HexCer with a 26:2 acyl chain

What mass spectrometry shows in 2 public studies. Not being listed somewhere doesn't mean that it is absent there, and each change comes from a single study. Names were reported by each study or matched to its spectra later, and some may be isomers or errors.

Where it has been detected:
- epididymal adipose tissue (Mus musculus); 1 study
- cerebral cortex (Mus musculus); 1 study
- skeletal muscle (Mus musculus); 1 study